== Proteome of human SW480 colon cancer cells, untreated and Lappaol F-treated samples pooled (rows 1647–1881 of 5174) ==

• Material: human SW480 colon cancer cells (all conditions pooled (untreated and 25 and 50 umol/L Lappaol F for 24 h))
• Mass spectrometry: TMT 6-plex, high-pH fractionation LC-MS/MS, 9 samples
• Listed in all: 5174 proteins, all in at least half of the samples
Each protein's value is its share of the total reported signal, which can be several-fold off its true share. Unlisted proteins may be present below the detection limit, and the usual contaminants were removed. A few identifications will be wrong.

Twinfilin-2 (TWF2) [Q6IBS0]: 160 ppm; Leukocyte elastase inhibitor (SERPINB1) [P30740]: 160 ppm; Tetratricopeptide repeat protein 4 (TTC4) [O95801]: 160 ppm; Lipolysis-stimulated lipoprotein receptor (LSR) [Q86X29]: 160 ppm; Signal peptidase complex subunit 2 (SPCS2) [Q15005]: 160 ppm; Ribosomal protein S6 kinase alpha-3 (RPS6KA3) [P51812]: 160 ppm; Zinc finger protein ubi-d4 (DPF2) [Q92785]: 160 ppm; Regulation of nuclear pre-mRNA domain-containing protein 2 (RPRD2) [Q5VT52]: 160 ppm; Peptidyl-prolyl cis-trans isomerase G (PPIG) [Q13427]: 160 ppm; Oxysterol-binding protein-related protein 8 (OSBPL8) [Q9BZF1]: 160 ppm; Unconventional myosin-IXb (MYO9B) [Q13459]: 160 ppm; Chloride intracellular channel protein 4 (CLIC4) [Q9Y696]: 160 ppm; Myeloid-derived growth factor (MYDGF) [Q969H8]: 160 ppm; Calumenin (CALU) [O43852]: 160 ppm; Enoyl-CoA delta isomerase 1, mitochondrial (ECI1) [P42126]: 160 ppm; Nuclear cap-binding protein subunit 1 (NCBP1) [Q09161]: 160 ppm; Prefoldin subunit 2 (PFDN2) [Q9UHV9]: 160 ppm; Succinate dehydrogenase [ubiquinone] iron-sulfur subunit, mitochondrial (SDHB) [P21912]: 160 ppm; Mitochondrial import inner membrane translocase subunit Tim8 A (TIMM8A) [O60220]: 160 ppm; TRAF-type zinc finger domain-containing protein 1 (TRAFD1) [O14545]: 160 ppm; Transcription initiation factor TFIID subunit 4 (TAF4) [O00268]: 160 ppm; U6 snRNA-associated Sm-like protein LSm6 (LSM6) [P62312]: 160 ppm; Serine/threonine-protein kinase MRCK beta (CDC42BPB) [Q9Y5S2]: 160 ppm.
Protein HEXIM1 (HEXIM1) [O94992]: 160 ppm; GrpE protein homolog 1, mitochondrial (GRPEL1) [Q9HAV7]: 160 ppm; DNA polymerase alpha catalytic subunit (POLA1) [P09884]: 160 ppm; All-trans-retinol 13,14-reductase (RETSAT) [Q6NUM9]: 160 ppm; Mitochondrial import receptor subunit TOM22 homolog (TOMM22) [Q9NS69]: 160 ppm; Pre-mRNA-splicing factor SYF1 (XAB2) [Q9HCS7]: 160 ppm; Glia maturation factor beta (GMFB) [P60983]: 160 ppm; MYG1 exonuclease (MYG1) [Q9HB07]: 160 ppm; Tropomyosin beta chain (TPM2) [P07951]: 160 ppm; Succinate--CoA ligase [ADP/GDP-forming] subunit alpha, mitochondrial (SUCLG1) [P53597]: 160 ppm; Fermitin family homolog 2 (FERMT2) [Q96AC1]: 160 ppm; TRIO and F-actin-binding protein (TRIOBP) [Q9H2D6]: 160 ppm; Cold-inducible RNA-binding protein (CIRBP) [Q14011]: 160 ppm; Putative lipid scramblase CLPTM1 (CLPTM1) [O96005]: 160 ppm; Ribosome quality control complex subunit NEMF (NEMF) [O60524]: 160 ppm; Bifunctional arginine demethylase and lysyl-hydroxylase JMJD6 (JMJD6) [Q6NYC1]: 160 ppm; Small nuclear ribonucleoprotein G (SNRPG/SNRPGP15) [P62308]: 160 ppm; Carboxypeptidase D (CPD) [O75976]: 160 ppm; Serine/threonine-protein kinase MARK2 (MARK2) [Q7KZI7]: 160 ppm; Aspartate--tRNA ligase, mitochondrial (DARS2) [Q6PI48]: 160 ppm; Phosphomannomutase 2 (PMM2) [O15305]: 160 ppm; F-actin-uncapping protein LRRC16A (CARMIL1) [Q5VZK9]: 160 ppm; rRNA methyltransferase 3, mitochondrial (MRM3) [Q9HC36]: 160 ppm.
28S rRNA (cytosine-C(5))-methyltransferase (NSUN5) [Q96P11]: 160 ppm; S1 RNA-binding domain-containing protein 1 (SRBD1) [Q8N5C6]: 160 ppm; Nuclear pore complex protein Nup107 (NUP107) [P57740]: 160 ppm; Protein MIX23 (MIX23) [Q4VC31]: 160 ppm; Delta(24)-sterol reductase (DHCR24) [Q15392]: 160 ppm; Inactive C-alpha-formylglycine-generating enzyme 2 (SUMF2) [Q8NBJ7]: 160 ppm; SRSF protein kinase 1 (SRPK1) [Q96SB4]: 160 ppm; Endophilin-B2 (SH3GLB2) [Q9NR46]: 160 ppm; Erlin-2 (ERLIN2) [O94905]: 150 ppm; Ras-related protein R-Ras2 (RRAS2) [P62070]: 150 ppm; Rho GTPase-activating protein 1 (ARHGAP1) [Q07960]: 150 ppm; Polyadenylate-binding protein-interacting protein 1 (PAIP1) [Q9H074]: 150 ppm; Aldehyde dehydrogenase X, mitochondrial (ALDH1B1) [P30837]: 150 ppm; Large ribosomal subunit protein eL29 (RPL29) [P47914]: 150 ppm; Hydroxymethylglutaryl-CoA lyase, mitochondrial (HMGCL) [P35914]: 150 ppm; Mitogen-activated protein kinase 1 (MAPK1) [P28482]: 150 ppm; tRNA (guanine(26)-N(2))-dimethyltransferase (TRMT1) [Q9NXH9]: 150 ppm; DAZ-associated protein 1 (DAZAP1) [Q96EP5]: 150 ppm; Nuclear speckle splicing regulatory protein 1 (NSRP1) [Q9H0G5]: 150 ppm; Calcium-binding and coiled-coil domain-containing protein 2 (CALCOCO2) [Q13137]: 150 ppm; Caldesmon (CALD1) [Q05682]: 150 ppm; Ran-binding protein 3 (RANBP3) [Q9H6Z4]: 150 ppm; Sideroflexin-1 (SFXN1) [Q9H9B4]: 150 ppm.
Core histone macro-H2A.1 (MACROH2A1) [O75367]: 150 ppm; Mitochondrial inner membrane protein OXA1L (OXA1L) [Q15070]: 150 ppm; Telomeric repeat-binding factor 2 (TERF2) [Q15554]: 150 ppm; Ras-related protein Ral-A (RALA) [P11233]: 150 ppm; SH3 domain-binding glutamic acid-rich-like protein 3 (SH3BGRL3) [Q9H299]: 150 ppm; Methionine adenosyltransferase 2 subunit beta (MAT2B) [Q9NZL9]: 150 ppm; Notchless protein homolog 1 (NLE1) [Q9NVX2]: 150 ppm; Ubiquitin carboxyl-terminal hydrolase 39 (USP39) [Q53GS9]: 150 ppm; Lactoylglutathione lyase (GLO1) [Q04760]: 150 ppm; Macrophage-capping protein (CAPG) [P40121]: 150 ppm; Interferon-induced, double-stranded RNA-activated protein kinase (EIF2AK2) [P19525]: 150 ppm; Splicing factor C9orf78 (C9orf78) [Q9NZ63]: 150 ppm; Dynactin subunit 4 (DCTN4) [Q9UJW0]: 150 ppm; Actin-binding protein WASF2 (WASF2) [Q9Y6W5]: 150 ppm; Protein AATF (AATF) [Q9NY61]: 150 ppm; Peroxisomal acyl-coenzyme A oxidase 1 (ACOX1) [Q15067]: 150 ppm; Small COPII coat GTPase SAR1A (SAR1A) [Q9NR31]: 150 ppm; Solute carrier family 38 member 10 (SLC38A10) [Q9HBR0]: 150 ppm; E3 ubiquitin-protein ligase CBL (CBL) [P22681]: 150 ppm; Zinc finger C3HC-type protein 1 (ZC3HC1) [Q86WB0]: 150 ppm; von Willebrand factor A domain-containing protein 8 (VWA8) [A3KMH1]: 150 ppm; Quinone oxidoreductase (CRYZ) [Q08257]: 150 ppm; Importin subunit alpha-5 (KPNA1) [P52294]: 150 ppm.
Cytosolic purine 5'-nucleotidase (NT5C2) [P49902]: 150 ppm; Hyaluronan mediated motility receptor (HMMR) [O75330]: 150 ppm; Kunitz-type protease inhibitor 1 (SPINT1) [O43278]: 150 ppm; THUMP domain-containing protein 1 (THUMPD1) [Q9NXG2]: 150 ppm; Proteasome activator complex subunit 2 (PSME2) [Q9UL46]: 150 ppm; Alpha-centractin (ACTR1A/ACTR1B) [P61163]: 150 ppm; Small ribosomal subunit protein mS23 (MRPS23) [Q9Y3D9]: 150 ppm; Alpha-endosulfine (ENSA) [O43768]: 150 ppm; DNA-directed RNA polymerases I, II, and III subunit RPABC3 (POLR2H) [P52434]: 150 ppm; Centrin-2 (CETN2) [P41208]: 150 ppm; Vacuolar protein sorting-associated protein 26A (VPS26A) [O75436]: 150 ppm; Protein strawberry notch homolog 1 (SBNO1) [A3KN83]: 150 ppm; Transmembrane emp24 domain-containing protein 10 (TMED10) [P49755]: 150 ppm; Ribosomal RNA small subunit methyltransferase NEP1 (EMG1) [Q92979]: 150 ppm; Pre-mRNA cleavage complex 2 protein Pcf11 (PCF11) [O94913]: 150 ppm; Ras-related protein Rab-10 (RAB10) [P61026]: 150 ppm; TIP41-like protein (TIPRL) [O75663]: 150 ppm; ATP-dependent zinc metalloprotease YME1L1 (YME1L1) [Q96TA2]: 150 ppm; Remodeling and spacing factor 1 (RSF1) [Q96T23]: 150 ppm; Spermine synthase (SMS) [P52788]: 150 ppm; Dynein axonemal assembly factor 5 (DNAAF5) [Q86Y56]: 150 ppm; Cytoplasmic dynein 1 intermediate chain 2 (DYNC1I2) [Q13409]: 150 ppm; Caveolae-associated protein 1 (CAVIN1) [Q6NZI2]: 150 ppm.
Probable ATP-dependent RNA helicase DDX41 (DDX41) [Q9UJV9]: 150 ppm; Tubulin alpha-4A chain (TUBA4A) [P68366]: 150 ppm; Large ribosomal subunit protein bL19m (MRPL19) [P49406]: 150 ppm; Secretory carrier-associated membrane protein 3 (SCAMP3) [O14828]: 150 ppm; Replication factor C subunit 5 (RFC5) [P40937]: 150 ppm; Protein TFG (TFG) [Q92734]: 150 ppm; Biliverdin reductase A (BLVRA) [P53004]: 150 ppm; Transcription factor p65 (RELA) [Q04206]: 150 ppm; V-type proton ATPase subunit E 1 (ATP6V1E1/ATP6V1E2) [P36543]: 150 ppm; Zinc finger CCCH domain-containing protein 14 (ZC3H14) [Q6PJT7]: 150 ppm; Angio-associated migratory cell protein (AAMP) [Q13685]: 150 ppm; Methylosome subunit pICln (CLNS1A) [P54105]: 150 ppm; Ubiquitin-associated and SH3 domain-containing protein B (UBASH3B) [Q8TF42]: 150 ppm; DDB1- and CUL4-associated factor 1 (DCAF1) [Q9Y4B6]: 150 ppm; Biorientation of chromosomes in cell division protein 1-like 1 (BOD1L1) [Q8NFC6]: 150 ppm; Ubiquitin-conjugating enzyme E2 L3 (UBE2L3) [P68036]: 150 ppm; Something about silencing protein 10 (UTP3) [Q9NQZ2]: 150 ppm; Replication protein A 14 kDa subunit (RPA3) [P35244]: 150 ppm; Tubulin-folding cofactor B (TBCB) [Q99426]: 150 ppm; Arginine and glutamate-rich protein 1 (ARGLU1) [Q9NWB6]: 150 ppm; RNA-binding protein 6 (RBM6) [P78332]: 150 ppm; Translation machinery-associated protein 7 (TMA7) [Q9Y2S6]: 150 ppm; Ubiquitin conjugation factor E4 B (UBE4B) [O95155]: 150 ppm.
MMS19 nucleotide excision repair protein homolog (MMS19) [Q96T76]: 150 ppm; ATP-dependent RNA helicase SUPV3L1, mitochondrial (SUPV3L1) [Q8IYB8]: 150 ppm; U3 small nucleolar RNA-associated protein 15 homolog (UTP15) [Q8TED0]: 150 ppm; ADP-ribosylation factor GTPase-activating protein 2 (ARFGAP2) [Q8N6H7]: 150 ppm; RNA-binding protein 3 (RBM3) [P98179]: 150 ppm; Peptidyl-prolyl cis-trans isomerase-like 4 (PPIL4) [Q8WUA2]: 150 ppm; Golgi resident protein GCP60 (ACBD3) [Q9H3P7]: 150 ppm; N-alpha-acetyltransferase 35, NatC auxiliary subunit (NAA35) [Q5VZE5]: 150 ppm; Programmed cell death protein 5 (PDCD5) [O14737]: 150 ppm; DnaJ homolog subfamily C member 2 (DNAJC2) [Q99543]: 150 ppm; Signal transducing adapter molecule 2 (STAM2) [O75886]: 140 ppm; Short/branched chain specific acyl-CoA dehydrogenase, mitochondrial (ACADSB) [P45954]: 140 ppm; Cathepsin Z (CTSZ) [Q9UBR2]: 140 ppm; Probable ATP-dependent RNA helicase DDX56 (DDX56) [Q9NY93]: 140 ppm; Small ribosomal subunit protein uS15m (MRPS15) [P82914]: 140 ppm; Unconventional myosin-Id (MYO1D) [O94832]: 140 ppm; PCI domain-containing protein 2 (PCID2) [Q5JVF3]: 140 ppm; Centrosomal protein of 131 kDa (CEP131) [Q9UPN4]: 140 ppm; eIF5-mimic protein 1 (BZW2) [Q9Y6E2]: 140 ppm; Phosphatidylinositol 4-phosphate 3-kinase C2 domain-containing subunit alpha (PIK3C2A) [O00443]: 140 ppm; Protein FAM50A (FAM50A) [Q14320]: 140 ppm; Nucleolar protein 11 (NOL11) [Q9H8H0]: 140 ppm; ADP-ribosylation factor-like protein 3 (ARL3) [P36405]: 140 ppm.
Calcium-binding protein 39 (CAB39) [Q9Y376]: 140 ppm; Hepatocyte growth factor receptor (MET) [P08581]: 140 ppm; 6-phosphogluconolactonase (PGLS) [O95336]: 140 ppm; Nucleoporin NUP35 (NUP35) [Q8NFH5]: 140 ppm; Programmed cell death protein 6 (PDCD6) [O75340]: 140 ppm; Echinoderm microtubule-associated protein-like 2 (EML2) [O95834]: 140 ppm; Holocytochrome c-type synthase (HCCS) [P53701]: 140 ppm; Calcium/calmodulin-dependent protein kinase type II subunit delta (CAMK2D) [Q13557]: 140 ppm; Retinol-binding protein 1 (RBP1) [P09455]: 140 ppm; Integrator complex assembly factor BRAT1 (BRAT1) [Q6PJG6]: 140 ppm; N-alpha-acetyltransferase 50 (NAA50) [Q9GZZ1]: 140 ppm; DNA-directed RNA polymerase, mitochondrial (POLRMT) [O00411]: 140 ppm; Signal transducer and activator of transcription 3 (STAT3) [P40763]: 140 ppm; SAP30-binding protein (SAP30BP) [Q9UHR5]: 140 ppm; Creatine kinase U-type, mitochondrial (CKMT1A) [P12532]: 140 ppm; Pogo transposable element with ZNF domain (POGZ) [Q7Z3K3]: 140 ppm; Microtubule-associated tumor suppressor 1 (MTUS1) [Q9ULD2]: 140 ppm; Protein NipSnap homolog 1 (NIPSNAP1) [Q9BPW8]: 140 ppm; Probable ATP-dependent RNA helicase DDX20 (DDX20) [Q9UHI6]: 140 ppm; CCR4-NOT transcription complex subunit 7 (CNOT7) [Q9UIV1]: 140 ppm; ADP-ribosylation factor-like protein 8B (ARL8B) [Q9NVJ2]: 140 ppm; Glyoxylate reductase/hydroxypyruvate reductase (GRHPR) [Q9UBQ7]: 140 ppm; Protein PRRC2B (PRRC2B) [Q5JSZ5]: 140 ppm.
Pleiotropic regulator 1 (PLRG1) [O43660]: 140 ppm; Peptidyl-prolyl cis-trans isomerase FKBP2 (FKBP2) [P26885]: 140 ppm; Peptidyl-prolyl cis-trans isomerase FKBP10 (FKBP10) [Q96AY3]: 140 ppm; Aspartyl aminopeptidase (DNPEP) [Q9ULA0]: 140 ppm; Pre-mRNA 3'-end-processing factor FIP1 (FIP1L1) [Q6UN15]: 140 ppm; PDZ and LIM domain protein 1 (PDLIM1) [O00151]: 140 ppm; Pre-mRNA-splicing factor ATP-dependent RNA helicase PRP16 (DHX38) [Q92620]: 140 ppm; Protein SDA1 homolog (SDAD1) [Q9NVU7]: 140 ppm; Pre-mRNA-splicing factor 38B (PRPF38B) [Q5VTL8]: 140 ppm; Condensin complex subunit 2 (NCAPH) [Q15003]: 140 ppm; Erythroid differentiation-related factor 1 (EDRF1) [Q3B7T1]: 140 ppm; Peptidyl-prolyl cis-trans isomerase E (PPIE) [Q9UNP9]: 140 ppm; Coilin (COIL) [P38432]: 140 ppm; Pumilio homolog 2 (PUM2) [Q8TB72]: 140 ppm; Protein bicaudal D homolog 2 (BICD2) [Q8TD16]: 140 ppm; Kinesin-like protein KIF1B (KIF1B/KIF1A) [O60333]: 140 ppm; YTH domain-containing protein 1 (YTHDC1) [Q96MU7]: 140 ppm; Opioid growth factor receptor (OGFR) [Q9NZT2]: 140 ppm; H/ACA ribonucleoprotein complex subunit 1 (GAR1) [Q9NY12]: 140 ppm; Charged multivesicular body protein 2a (CHMP2A) [O43633]: 140 ppm; Bromodomain-containing protein 4 (BRD4) [O60885]: 140 ppm; Transmembrane emp24 domain-containing protein 9 (TMED9) [Q9BVK6]: 140 ppm; Disks large homolog 1 (DLG1) [Q12959]: 140 ppm.
Integrin alpha-2 (ITGA2) [P17301]: 140 ppm; Acyl-coenzyme A thioesterase THEM4 (THEM4) [Q5T1C6]: 140 ppm; Peptidyl-prolyl cis-trans isomerase FKBP1A (FKBP1A) [P62942]: 140 ppm; V-type proton ATPase 116 kDa subunit a 1 (ATP6V0A1) [Q93050]: 140 ppm; Mediator of RNA polymerase II transcription subunit 12 (MED12) [Q93074]: 140 ppm; Synaptosomal-associated protein 29 (SNAP29) [O95721]: 140 ppm; Protein NipSnap homolog 2 (NIPSNAP2) [O75323]: 140 ppm; Serine/threonine-protein kinase Nek9 (NEK9) [Q8TD19]: 140 ppm; Ras-related protein Rab-35 (RAB35) [Q15286]: 140 ppm; Small ribosomal subunit protein uS5m (MRPS5) [P82675]: 140 ppm; Ubiquilin-1 (UBQLN1) [Q9UMX0]: 140 ppm; Peptidylprolyl isomerase domain and WD repeat-containing protein 1 (PPWD1) [Q96BP3]: 140 ppm; Lysosome-associated membrane glycoprotein 1 (LAMP1) [P11279]: 140 ppm; DBIRD complex subunit ZNF326 (ZNF326) [Q5BKZ1]: 140 ppm; Protein SAAL1 (SAAL1) [Q96ER3]: 140 ppm; Anaphase-promoting complex subunit 7 (ANAPC7) [Q9UJX3]: 140 ppm; DDB1- and CUL4-associated factor 7 (DCAF7) [P61962]: 140 ppm; RNA-binding protein with serine-rich domain 1 (RNPS1) [Q15287]: 140 ppm; NAD-dependent protein deacetylase sirtuin-1 (SIRT1) [Q96EB6]: 140 ppm; Nicotinate phosphoribosyltransferase (NAPRT) [Q6XQN6]: 140 ppm; Transcriptional activator protein Pur-alpha (PURA) [Q00577]: 140 ppm; DNA repair protein XRCC1 (XRCC1) [P18887]: 140 ppm; Coiled-coil-helix-coiled-coil-helix domain-containing protein 2 (CHCHD2/CHCHD2P9) [Q9Y6H1]: 140 ppm.
N-alpha-acetyltransferase 25, NatB auxiliary subunit (NAA25) [Q14CX7]: 140 ppm; Rho GTPase-activating protein 12 (ARHGAP12) [Q8IWW6]: 140 ppm; Chromatin assembly factor 1 subunit B (CHAF1B) [Q13112]: 140 ppm; Cleavage stimulation factor subunit 1 (CSTF1) [Q05048]: 140 ppm; Secernin-1 (SCRN1) [Q12765]: 140 ppm.